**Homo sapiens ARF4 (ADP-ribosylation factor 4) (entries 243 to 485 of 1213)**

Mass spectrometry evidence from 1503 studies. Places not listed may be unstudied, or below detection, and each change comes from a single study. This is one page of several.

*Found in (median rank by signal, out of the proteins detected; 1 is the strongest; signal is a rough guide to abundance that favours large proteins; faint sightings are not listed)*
Merkel cell carcinoma xenograft tumor (Homo sapiens with Mus musculus)  rank 830 of 11000 (1 study)
MDA-MB-231-LM2 cells  rank 600 of 5600 (1 study)
HT-1080 cells  rank 570 of 5000 (5 studies, 270 to 980)
C3A cells  rank 470 of 3400 (1 study)
pancreatic duct-like organoids  rank 580 of 5200 (2 studies)
teratoma  rank 470 of 3400 (1 study)
tonsil  rank 490 of 3600 (2 studies, 170 to 810)
lung tumor  rank 560 of 4700 (5 studies, 240 to 1000)
keratinocytes  rank 520 of 4100 (6 studies, 260 to 2500)
LS1034 cells  rank 720 of 7900 (1 study)
placenta  rank 330 of 1600 (3 studies, 320 to 400)
carotid atherosclerotic plaque  rank 550 of 4400 (1 study)
EGI-1 cells  rank 630 of 5800 (1 study)
HPAC cells  rank 400 of 2400 (3 studies, 250 to 680)
mature monocyte-derived dendritic cells (Homo sapiens with human herpesvirus 2)  rank 510 of 3800 (1 study)
SaOS-2 cells  rank 690 of 7000 (1 study)
AsPC-1 cells  rank 520 of 4000 (3 studies, 490 to 1500)
OPM-2 cells  rank 750 of 8100 (1 study)
LP-1 cells  rank 750 of 8100 (1 study)
HFFF2 cells (Homo sapiens with Human betaherpesvirus 5)  rank 690 of 6800 (1 study)
SUIT-2 cells  rank 400 of 2300 (2 studies, 280 to 520)
A549-ACE2 cells (Homo sapiens with Severe acute respiratory syndrome-related coronavirus)  rank 630 of 5700 (1 study)
lentoid bodies  rank 780 of 8700 (1 study)
Huh-7 Lunet cells  rank 440 of 2700 (1 study)
bone marrow reticulocytes  rank 350 of 1700 (1 study)
colon organoids  rank 490 of 3300 (3 studies, 300 to 600)
cultured cancer cells  rank 780 of 8300 (1 study)
OVCAR-3 cells  rank 790 of 8700 (2 studies, 150 to 1400)
RD cells  rank 750 of 7700 (2 studies, 160 to 1300)
epithelium overlying fibroblastic foci  rank 430 of 2500 (1 study)
C-33 A cells  rank 320 of 1400 (1 study)
BT12 cells  rank 420 of 2400 (1 study)
cardiac organoids  rank 630 of 5200 (2 studies, 470 to 780)
H1975 cells  rank 480 of 3000 (1 study)
DLD-1 cells  rank 540 of 3800 (9 studies, middle half 360 to 720)
VCaP cells  rank 690 of 6300 (2 studies, 420 to 970)
lung microvascular endothelial cells  rank 590 of 4600 (1 study)
451Lu cells  rank 550 of 4000 (1 study)
induced pluripotent stem cells  rank 740 of 7200 (19 studies, middle half 540 to 1200)
hTERT RPE-1 cells  rank 750 of 7100 (3 studies, 160 to 1300)
BEAS-2B cells  rank 440 of 2500 (3 studies, 80 to 650)
temporal cortex  rank 650 of 5300 (1 study)
outer annulus fibrosus  rank 340 of 1500 (1 study)
HepAD38 cells  rank 590 of 4400 (1 study)
glioblastoma  rank 540 of 3600 (7 studies, 350 to 1900)
monocyte-derived mature dendritic cells  rank 560 of 3900 (1 study)
SU.86.86 cells  rank 790 of 7900 (1 study)
SH-SY5Y cells  rank 750 of 7100 (15 studies, middle half 390 to 1200)
MDA-MB-231 cells  rank 580 of 4200 (39 studies, middle half 340 to 900)
786-O cells  rank 330 of 1400 (2 studies, 230 to 430)
A1847 cells  rank 590 of 4400 (1 study)
prostate tumor orthograft (Homo sapiens with Mus musculus)  rank 490 of 3000 (1 study)
brain  rank 610 of 4700 (5 studies, 480 to 1100)
NCI-H1650 cells  rank 520 of 3300 (1 study)
OVSAHO cells  rank 640 of 5000 (1 study)
HFF cells infected with parasites (Toxoplasma gondii with Homo sapiens)  rank 570 of 4000 (1 study)
ventricular zone  rank 460 of 2600 (1 study)
frontal lobe  rank 490 of 3000 (1 study)
pancreatic ductal adenocarcinoma xenograft (Homo sapiens with Mus musculus)  rank 480 of 2800 (1 study)
KURAMOCHI cells  rank 650 of 5100 (1 study)
stem cell-derived cardiomyocyte aggregates  rank 570 of 4000 (1 study)
triple-negative breast cancer cells  rank 430 of 2300 (1 study)
Caki-1 cells  rank 480 of 2800 (2 studies, 390 to 570)
glioblastoma stem cells  rank 500 of 2900 (2 studies, 360 to 630)
T24 cells  rank 610 of 4400 (4 studies, 320 to 800)
monocyte-derived mature dendritic cells (Homo sapiens with Human alphaherpesvirus 1)  rank 570 of 3900 (1 study)
HMC3 cells  rank 830 of 8200 (1 study)
subcutaneous adipose tissue  rank 510 of 3100 (4 studies, 180 to 970)
macrophages  rank 560 of 3600 (2 studies, 450 to 660)
Tig120 fibroblasts  rank 540 of 3500 (1 study)
CD8+ CAR-T cells  rank 740 of 6400 (1 study)
HEL cells  rank 690 of 5500 (1 study)
pancreatic tumor  rank 670 of 5100 (4 studies, 430 to 900)
white matter  rank 480 of 2600 (5 studies, 240 to 2100)
kidney organoids  rank 580 of 3800 (2 studies, 270 to 900)
testicular peritubular cells  rank 480 of 2600 (2 studies, 210 to 740)
CuFi-5 cells  rank 570 of 3700 (1 study)
epidermal keratinocytes  rank 510 of 2900 (3 studies, 330 to 650)
pancreatic ductal adenocarcinoma cells  rank 360 of 1400 (1 study)
myoblasts (Homo sapiens with Zika virus)  rank 540 of 3300 (1 study)
CFPAC-1 cells  rank 440 of 2200 (2 studies, 250 to 640)
MUTZ-3 cells  rank 610 of 4200 (1 study)
iPSC-derived cardiomyocytes  rank 650 of 4600 (8 studies, middle half 530 to 800)
pancreatic tumor stroma  rank 420 of 1900 (1 study)
neural progenitor cells  rank 730 of 5700 (5 studies, 440 to 1600)
3D bone model  rank 560 of 3300 (1 study)
lens  rank 290 of 880 (2 studies, 200 to 370)
NCI-H23 cells  rank 710 of 5400 (2 studies, 290 to 1100)
ES-2 cells  rank 670 of 4800 (1 study)
RPTEC/TERT1 cells  rank 560 of 3300 (2 studies, 300 to 820)
LNCaP AI cells  rank 800 of 6700 (1 study)
pancreatic stroma  rank 440 of 2000 (1 study)
mammary xenograft tumor (Homo sapiens with Mus musculus)  rank 880 of 8100 (1 study)
colon mucosa  rank 600 of 3700 (4 studies, 390 to 920)
bronchoalveolar lavage fluid  rank 420 of 1800 (3 studies, 400 to 1100)
1321N1 cells  rank 1000 of 11000 (1 study)
mature monocyte-derived dendritic cells  rank 600 of 3800 (1 study)
ovarian carcinoma  rank 650 of 4400 (1 study)
vertebral bone  rank 180 of 360 (1 study)
bile duct  rank 670 of 4600 (1 study)
H226 cells  rank 550 of 3100 (1 study)
bone marrow  rank 610 of 3800 (2 studies, 500 to 730)
embryo  rank 340 of 1200 (1 study)
tear fluid  rank 480 of 2400 (5 studies, 160 to 820)
epidermis  rank 450 of 2100 (4 studies, 420 to 580)
HEK293 Flp-In cells  rank 920 of 8400 (1 study)
ACHN cells  rank 580 of 3400 (1 study)
ACH-3P cells  rank 510 of 2600 (1 study)
right atrial appendage  rank 630 of 3900 (1 study)
anus  rank 510 of 2600 (1 study)
HPAF-II cells  rank 520 of 2700 (3 studies, 280 to 820)
blood platelets  rank 510 of 2600 (4 studies, 350 to 1300)
monocyte-derived macrophages  rank 710 of 5000 (8 studies, middle half 520 to 1200)
hCMEC/D3 cells  rank 750 of 5500 (2 studies, 320 to 1200)
primary hepatocytes  rank 710 of 4900 (3 studies, 420 to 870)
H1944 cells  rank 520 of 2700 (1 study)
NCI-H660 cells  rank 990 of 9500 (1 study)
osteoblasts  rank 860 of 7100 (1 study)
patient-derived glioblastoma cells  rank 650 of 4100 (1 study)
thoracic aorta  rank 840 of 6800 (1 study)
BxPC-3 cells  rank 380 of 1300 (2 studies, 160 to 590)
T2 cells  rank 710 of 4700 (1 study)
AGS cells  rank 750 of 5300 (3 studies, 220 to 820)
LNCaP cells  rank 800 of 6000 (7 studies, 240 to 1000)
hepatocytes  rank 620 of 3500 (7 studies, 460 to 1100)
DKFZ-BT40 cells  rank 780 of 5600 (1 study)
foreskin fibroblasts  rank 570 of 3000 (3 studies, 220 to 2300)
Huh7 xenograft tumor (Homo sapiens with Mus musculus)  rank 690 of 4400 (1 study)
OE19 cells  rank 600 of 3200 (1 study)
mature monocyte-derived dendritic cells (Homo sapiens with human herpesvirus 1)  rank 640 of 3800 (1 study)
intestine  rank 490 of 2200 (1 study)
SUM159PT cells  rank 790 of 5600 (4 studies, 460 to 2300)
K029A cells  rank 860 of 6600 (1 study)
craniopharyngioma  rank 640 of 3600 (1 study)
circulating osteoprogenitor cells  rank 570 of 2900 (1 study)
ileum  rank 630 of 3500 (1 study)
synovial membrane  rank 890 of 7000 (1 study)
bronchial epithelial cells (Homo sapiens with Severe acute respiratory syndrome-related coronavirus)  rank 790 of 5400 (1 study)
retinal pigment epithelium  rank 910 of 7100 (1 study)
lung airway cells  rank 410 of 1500 (1 study)
esophageal epithelium  rank 540 of 2500 (1 study)
A549 cells  rank 850 of 6300 (28 studies, middle half 710 to 1500)
Caki-2 cells  rank 490 of 2100 (2 studies, 380 to 600)
LN-229 cells  rank 580 of 2900 (1 study)
Mono-Mac-6 cells  rank 840 of 6000 (1 study)
Capan-2 cells  rank 540 of 2400 (3 studies, 270 to 760)
inner limiting membrane  rank 280 of 670 (1 study)
bronchial epithelial cells (Homo sapiens with Severe acute respiratory syndrome coronavirus 2)  rank 800 of 5400 (1 study)
liver  rank 750 of 4700 (21 studies, middle half 520 to 900)
HAP1 cells  rank 930 of 7000 (12 studies, middle half 630 to 1300)
organotypic epidermis  rank 900 of 6700 (1 study)
retina  rank 710 of 4100 (2 studies, 180 to 1200)
NIH:OVCAR-3 cells  rank 780 of 4900 (1 study)
monocytes (Homo sapiens with Zika virus)  rank 600 of 2800 (1 study)
KBM-7 cells  rank 970 of 7500 (1 study)
prostate tumor xenograft  rank 430 of 1500 (1 study)
SUIT-2.028 cells  rank 470 of 1700 (1 study)
A431 cells  rank 890 of 6200 (4 studies, 290 to 1900)
dermal microvascular endothelial cells  rank 920 of 6700 (2 studies, 760 to 1100)
OV81.2 cells  rank 960 of 7200 (1 study)
epidermis of skin equivalent  rank 680 of 3700 (1 study)
leukemic stem/progenitor cells  rank 1000 of 7800 (1 study)
small airway  rank 580 of 2600 (1 study)
myoblasts  rank 590 of 2700 (2 studies, 490 to 680)
iPSC-derived microglia  rank 790 of 4800 (4 studies, 300 to 2700)
stratum corneum  rank 680 of 3500 (1 study)
pluripotent stem cells  rank 860 of 5600 (1 study)
Hs68 cells  rank 390 of 1200 (1 study)
HEK293T cells  rank 840 of 5500 (40 studies, middle half 590 to 1300)
OE33 cells  rank 840 of 5500 (1 study)
KM12 cells  rank 940 of 6700 (1 study)
HMy2.C1R cells  rank 1000 of 7700 (1 study)
N/TERT-1 keratinocytes  rank 960 of 6900 (1 study)
N/TERT keratinocytes  rank 790 of 4700 (1 study)
prostate  rank 580 of 2500 (4 studies, 110 to 1200)
gastric tumor tissue  rank 450 of 1500 (1 study)
HCT116 cells  rank 840 of 5100 (32 studies, middle half 500 to 1400)
skeletal muscle organoids  rank 350 of 920 (1 study)
MIA PaCa-2 cells  rank 820 of 4900 (11 studies, middle half 660 to 1400)
vertebra bone marrow  rank 860 of 5400 (1 study)
bronchial epithelial cells  rank 710 of 3600 (2 studies, 650 to 770)
SK-N-BE(2)-C cells  rank 810 of 4700 (1 study)
pheochromocytoma cells  rank 710 of 3600 (1 study)
PL45 cells  rank 590 of 2500 (1 study)
HEK293 cells  rank 880 of 5500 (49 studies, middle half 640 to 1500)
MCF-7 cells  rank 770 of 4200 (34 studies, middle half 460 to 1300)
gastric tumor stroma  rank 470 of 1500 (1 study)
22Rv1 cells  rank 860 of 5200 (7 studies, 97 to 1800)
intracellular in epithelial cells (Pseudomonas aeruginosa with Homo sapiens)  rank 780 of 4200 (1 study)
thyroid gland  rank 760 of 4000 (3 studies, 380 to 900)
inner annulus fibrosus  rank 370 of 970 (1 study)
HD-MB03 cells  rank 790 of 4300 (2 studies)
THP-1 macrophages  rank 830 of 4800 (9 studies, middle half 740 to 970)
urinary bladder  rank 480 of 1600 (1 study)
dermis  rank 610 of 2500 (2 studies, 280 to 940)
NB1 cells  rank 1100 of 8300 (2 studies, 140 to 2100)
pleura  rank 900 of 5500 (1 study)
dentate gyrus  rank 860 of 4900 (1 study)
H1688 cells  rank 570 of 2200 (1 study)
low-density neutrophils  rank 700 of 3200 (1 study)
A549-ACE2 cells (Homo sapiens with Severe acute respiratory syndrome coronavirus 2)  rank 930 of 5700 (3 studies, 620 to 1500)
Calu-3 cells (Homo sapiens with Severe acute respiratory syndrome coronavirus 2)  rank 1100 of 7400 (4 studies, 470 to 1400)
mesenchymal stem cells  rank 850 of 4800 (4 studies, 120 to 1800)
PNT1A cells  rank 900 of 5300 (1 study)
HepaRG cells  rank 580 of 2200 (3 studies, 460 to 1100)
cortical organoids  rank 860 of 4800 (5 studies, 390 to 2300)
bile  rank 560 of 2000 (2 studies, 460 to 640)
NT2-D1 cells  rank 860 of 4800 (1 study)
SKOV3-IP1 cells  rank 980 of 6300 (1 study)
A549-ACE2 cells  rank 930 of 5700 (3 studies, 650 to 1500)
T cells  rank 760 of 3700 (7 studies, 640 to 1400)
T47D cells  rank 810 of 4300 (8 studies, middle half 550 to 1100)
bone marrow mesenchymal stem cells  rank 790 of 4000 (3 studies, 130 to 910)
MM6 cells  rank 960 of 5900 (1 study)
ERα-CALUX cells  rank 860 of 4700 (1 study)
HCC1937 cells  rank 800 of 4100 (1 study)
SD-1 cells  rank 950 of 5700 (1 study)
trophoblast stem cells  rank 830 of 4400 (1 study)
medulla oblongata  rank 680 of 2900 (1 study)
chorionic villi  rank 420 of 1100 (2 studies, 370 to 480)
2102Ep cells  rank 710 of 3200 (1 study)
neutrophils  rank 700 of 3100 (4 studies, 440 to 1900)
choroid plexus organoids  rank 1000 of 6300 (1 study)
SK-OV-3 cells  rank 830 of 4400 (4 studies, 290 to 2700)
glomeruli  rank 500 of 1600 (3 studies, 210 to 740)
amniotic fluid cells  rank 600 of 2200 (2 studies, 360 to 840)
RMG-1 cells  rank 640 of 2500 (1 study)
thrombus  rank 610 of 2300 (1 study)
H460 cells  rank 880 of 4800 (2 studies, 740 to 1000)
Calu-3 cells  rank 1100 of 7400 (2 studies, 450 to 1700)
aortic smooth muscle cells  rank 920 of 5300 (1 study)
A673 cells  rank 990 of 5900 (2 studies, 910 to 1100)
breast  rank 990 of 5900 (3 studies, 610 to 1000)
lung  rank 720 of 3100 (9 studies, middle half 440 to 910)
coronary artery endothelial cells  rank 810 of 3900 (4 studies, 240 to 2100)
breast tumor  rank 830 of 4100 (7 studies, 150 to 2000)
NCI-H292 cells  rank 590 of 2000 (1 study)
monocytes  rank 700 of 2900 (4 studies, 530 to 2600)
blood  rank 760 of 3400 (1 study)
ovary  rank 790 of 3600 (2 studies, 730 to 840)
SNU-C5 cells (Homo sapiens with Escherichia coli)  rank 1300 of 9100 (1 study)
IGROV1 cells  rank 950 of 5200 (1 study)
Jurkat cells  rank 1000 of 6200 (15 studies, middle half 680 to 1400)